# Cpsf6, Cleavage and polyadenylation specificity factor subunit 6, Mus musculus (entries 1 to 188 of 376)

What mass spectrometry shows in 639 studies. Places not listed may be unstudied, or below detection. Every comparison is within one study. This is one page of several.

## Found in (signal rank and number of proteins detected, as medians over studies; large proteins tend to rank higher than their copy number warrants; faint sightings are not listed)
* inhibitory forebrain neurons — #290 of 3800 (1 study)
* activated T cells — #260 of 2300 (1 study)
* embryonic cerebral cortex — #470 of 6200 (2 studies, 280 to 660)
* CGR8 cells — #510 of 6000 (1 study)
* forebrain excitatory neurons — #460 of 4700 (1 study)
* activated CD4+ T cells — #460 of 4600 (2 studies, 390 to 540)
* marginal zone B cells — #480 of 4900 (1 study)
* splenic marginal zone B cells — #480 of 4900 (1 study)
* hematopoietic stem cells — #540 of 5100 (2 studies)
* induced regulatory T cells — #480 of 3800 (1 study)
* leukemia stem cells — #620 of 6100 (2 studies, 490 to 750)
* pancreatic epithelial cells — #580 of 5400 (1 study)
* pluripotent stem cells — #690 of 7000 (1 study)
* preMegE bone marrow progenitors — #560 of 4200 (1 study)
* mIMCD-3 cells — #640 of 5100 (2 studies, 500 to 770)
* B cells — #710 of 6000 (3 studies, 550 to 1700)
* cortical neurons (Mus musculus with West Nile virus) — #640 of 4800 (1 study)
* activated B cells — #820 of 7800 (2 studies, 800 to 840)
* microglia — #720 of 6000 (9 studies, middle half 560 to 1200)
* IMG microglial cells — #830 of 7700 (2 studies, 640 to 1000)
* bone marrow pro/pre-B cells — #620 of 4200 (1 study)
* CD4+ T cells — #750 of 6100 (9 studies, middle half 660 to 860)
* thymus — #860 of 7800 (3 studies, 760 to 1100)
* spleen B cells — #750 of 5900 (2 studies, 660 to 830)
* MH22a cells — #780 of 6300 (1 study)
* 3T3-L1 adipocytes — #550 of 3000 (1 study)
* preosteoclasts — #760 of 5600 (1 study)
* spleen T cells — #600 of 3300 (1 study)
* neural stem cells — #660 of 4000 (3 studies, 530 to 820)
* large intestine — #880 of 7300 (1 study)
* neuroblastoma tumor — #950 of 8200 (2 studies, 660 to 1200)
* MEF cells — #750 of 5100 (1 study)
* midbrain — #760 of 5100 (1 study)
* skin fibroblasts — #790 of 5400 (1 study)
* posterior presomitic mesoderm — #920 of 7400 (1 study)
* blood progenitor cells — #980 of 8300 (1 study)
* natural killer cells — #740 of 4600 (1 study)
* lineage-negative bone marrow cells — #690 of 4000 (1 study)
* granulosa cells — #620 of 3200 (1 study)
* bone marrow inflammatory monocytes — #890 of 6700 (1 study)
* Hoxb8 progenitor cells — #750 of 4800 (1 study)
* preCFU-E bone marrow progenitors — #730 of 4400 (1 study)
* retinal progenitor cells — #760 of 4700 (1 study)
* cancer-associated fibroblasts — #820 of 5500 (1 study)
* CD8+ T cells — #890 of 6500 (15 studies, middle half 680 to 1000)
* naive CD8+ T cells — #770 of 4700 (2 studies, 750 to 780)
* T cells — #800 of 5100 (4 studies, 660 to 1300)
* anterior presomitic mesoderm — #980 of 7500 (1 study)
* dentate gyrus granule cell layer — #710 of 3700 (1 study)
* somites — #1000 of 7500 (1 study)
* KP-1 cells — #700 of 3600 (1 study)
* pre-B cells — #640 of 3000 (2 studies, 430 to 850)
* intestine — #1000 of 7600 (3 studies, 840 to 1500)
* J774A.1 cells — #910 of 5900 (1 study)
* naive CD4+ T cells — #710 of 3500 (4 studies, 270 to 1100)
* MutuDC cells — #980 of 6400 (1 study)
* head — #930 of 5800 (1 study)
* neocortex — #880 of 5100 (1 study)
* primary neurons — #1200 of 9200 (1 study)
* neural progenitor cells — #610 of 2400 (3 studies, 480 to 650)
* cortical neurons — #920 of 5200 (8 studies, middle half 730 to 2000)
* BMA3.1A7 cells — #960 of 5500 (1 study)
* Ba/F3 cells — #910 of 4900 (3 studies, 820 to 1100)
* small intestine epithelium — #860 of 4200 (2 studies, 450 to 1300)
* cardiac outflow tract — #1000 of 6200 (1 study)
* mast cells — #1100 of 6600 (1 study)
* γδT17 cells — #1000 of 6100 (1 study)
* spermatogonia — #1000 of 5900 (2 studies, 950 to 1100)
* spermatocytes — #1100 of 7000 (1 study)
* macrophages — #990 of 5500 (2 studies, 930 to 1000)
* AML cells — #1000 of 5600 (1 study)
* embryonic stem cells — #950 of 5000 (25 studies, middle half 780 to 1200)
* lung adenocarcinoma cells — #1000 of 5500 (1 study)
* tenocytes — #1100 of 6200 (1 study)
* lung tumor — #960 of 5000 (2 studies, 800 to 1100)
* activated splenocytes — #970 of 5000 (1 study)
* neural retina — #1100 of 6200 (2 studies, 720 to 1400)
* distal colon — #1100 of 6000 (1 study)
* intestinal organoids — #930 of 4600 (3 studies, 660 to 1400)
* small intestine — #1100 of 6000 (2 studies, 940 to 1200)
* splenic CD4+ T cells — #570 of 1700 (1 study)
* forearm bone — #1100 of 6400 (1 study)
* cytotoxic T cells — #1100 of 6600 (5 studies, 960 to 1200)
* femur — #1100 of 6200 (1 study)
* ovary — #1200 of 6900 (2 studies, 750 to 1600)
* T-cell blasts — #900 of 4100 (1 study)
* spleen — #1100 of 6600 (11 studies, middle half 890 to 1600)
* Neuro-2a cells — #1000 of 5200 (4 studies, 540 to 2100)
* hematopoietic progenitor cells — #1100 of 6600 (1 study)
* paw skin — #1200 of 6900 (2 studies, 920 to 1400)
* ileum — #1100 of 6100 (1 study)
* C2C12 cells — #1100 of 6100 (2 studies, 1100 to 1200)
* Th2 cells — #1200 of 7200 (2 studies, 1100 to 1400)
* embryo head — #1300 of 7400 (1 study)
* proximal colon — #1100 of 5900 (1 study)
* RAW264.7 cells — #1100 of 5100 (4 studies, 760 to 1300)
* muscle stem cells — #1100 of 5900 (2 studies, 1000 to 1200)
* fibroblasts — #1200 of 6400 (2 studies, 860 to 1500)
* rod photoreceptors — #480 of 1100 (1 study)
* cortical GFP-negative cells — #940 of 3900 (2 studies, 800 to 1100)
* alveolar type 2 cells — #920 of 3700 (1 study)
* stomach — #1300 of 7700 (3 studies, 1300 to 2100)
* embryonic fibroblasts — #1100 of 4800 (26 studies, middle half 800 to 1300)
* cortical cultures — #790 of 2700 (2 studies, 250 to 1300)
* LLC cells — #1100 of 5500 (1 study)
* Hoxb8-FL cells — #780 of 2600 (1 study)
* mammary tumor cells — #810 of 2800 (2 studies, 520 to 1100)
* glomeruli — #1500 of 9700 (1 study)
* intestinal epithelial cells — #1300 of 7300 (1 study)
* cortical thymic epithelial cells — #840 of 2900 (1 study)
* pelvis — #1200 of 6100 (1 study)
* primary myoblasts — #1100 of 5000 (2 studies, 840 to 1400)
* KPK cells — #960 of 3700 (1 study)
* spinal cord stem cell cultures — #1100 of 4900 (1 study)
* LM3 cells — #1200 of 5800 (1 study)
* Hepa 1-6 cells — #1300 of 6100 (2 studies, 1100 to 1400)
* B16 cells — #1200 of 5600 (1 study)
* cerebellum — #1200 of 5500 (9 studies, middle half 910 to 1800)
* AML12 cells — #1100 of 4100 (3 studies, 710 to 1700)
* CLU177 cells — #1100 of 4100 (1 study)
* spinal cord macrophages — #1500 of 8400 (1 study)
* retina — #1000 of 3800 (14 studies, middle half 930 to 1300)
* peritoneal mast cells — #1200 of 4700 (1 study)
* fetal liver HSPCs — #1000 of 3800 (1 study)
* immortalized bone marrow-derived macrophages — #1100 of 4400 (5 studies, 800 to 1300)
* podocytes — #1300 of 5500 (2 studies, 920 to 1600)
* round spermatids — #1300 of 6100 (2 studies, 1100 to 1600)
* E0771 cells — #1300 of 6000 (1 study)
* subcutaneous white adipose tissue — #1400 of 6100 (3 studies, 1300 to 3500)
* BV-2 cells — #1400 of 6000 (5 studies, 980 to 1700)
* calvarial osteoblasts — #1200 of 4800 (1 study)
* peritoneal exudate cells — #1200 of 4700 (1 study)
* hippocampal CA pyramidal cell layer — #1100 of 3800 (1 study)
* gastruloids — #1200 of 5000 (1 study)
* MIN6 cells — #1300 of 5600 (2 studies)
* small cell lung cancer cells — #1400 of 5700 (1 study)
* kidney medullary cells — #1200 of 4200 (1 study)
* tail tendon — #870 of 2300 (1 study)
* pancreatic cancer cells — #1500 of 7100 (1 study)
* NIH-3T3 cells — #1200 of 4300 (9 studies, middle half 920 to 1500)
* splenic red pulp macrophages — #1400 of 6400 (1 study)
* peritoneal macrophages — #1500 of 6800 (1 study)
* Pfa1 cells — #1200 of 4100 (1 study)
* hepatoma cells — #1700 of 8600 (1 study)
* LSK hematopoietic stem and progenitor cells — #710 of 1500 (1 study)
* gonadal adipose tissue — #1500 of 6400 (1 study)
* colon (Mus musculus with Citrobacter rodentium) — #1300 of 4700 (1 study)
* RAW264.7 cells (Mus musculus with Streptococcus suis) — #970 of 2800 (1 study)
* lymph node T cells — #1500 of 7000 (1 study)
* cecal submucosal edema — #840 of 2100 (1 study)
* MPC3 cells — #940 of 2500 (1 study)
* bone marrow-derived macrophages — #1400 of 5600 (10 studies, middle half 1300 to 1700)
* bone marrow monocytes — #1200 of 4100 (1 study)
* NSC-34 cells — #1500 of 6300 (1 study)
* bEnd.3 cells — #1400 of 5300 (2 studies, 1200 to 1600)
* cortical cultures (Mus musculus with Human alphaherpesvirus 1) — #1200 of 4100 (1 study)
* nucleus pulposus — #1300 of 4300 (1 study)
* Th17 cells — #1300 of 4600 (2 studies, 1100 to 1500)
* bone marrow stromal cells — #550 of 800 (1 study)
* C2C12 myoblasts — #810 of 1700 (1 study)
* NCU10K cells — #1200 of 3600 (1 study)
* colon epithelium (Mus musculus with Citrobacter rodentium) — #1600 of 6300 (1 study)
* hepatocytes — #1400 of 5300 (4 studies, 660 to 1500)
* calvaria — #1300 of 4600 (1 study)
* Hoxb8-derived neutrophils — #1200 of 3900 (1 study)
* bone marrow neutrophils — #1300 of 4000 (3 studies, 1100 to 1900)
* TtT/GF cells — #880 of 2000 (1 study)
* blood myeloid cells — #1500 of 6000 (1 study)
* dentate gyrus — #1200 of 3800 (2 studies, 1000 to 1500)
* kidney glomerulus — #1900 of 8800 (1 study)
* blood basophils — #1200 of 3700 (1 study)
* cochlea — #800 of 1500 (1 study)
* pancreatic islets — #1600 of 5900 (5 studies, 920 to 2800)
* liver endothelial cells — #1300 of 4100 (1 study)
* muscle satellite cells — #1100 of 2700 (1 study)
* immortalized macrophages — #1500 of 4900 (1 study)
* olfactory bulb — #1300 of 3600 (3 studies, 720 to 2000)
* bone marrow — #1400 of 4400 (4 studies, 640 to 1600)
* lung — #1600 of 6000 (16 studies, middle half 1500 to 2000)
* glomerular endothelial cells — #1300 of 4000 (1 study)
* sublingual gland — #1300 of 3900 (1 study)
* bone marrow-derived dendritic cells — #1200 of 3200 (1 study)
* kidney tubules — #1700 of 6100 (2 studies, 1600 to 1800)
* RIL-175 cells — #940 of 1900 (1 study)
* lung fibroblasts — #1800 of 7100 (1 study)
* testis — #1700 of 5900 (7 studies, 1400 to 1900)
* blastocyst — #1500 of 4400 (3 studies, 710 to 1700)
* Pfa1 embryonic fibroblasts — #970 of 1900 (1 study)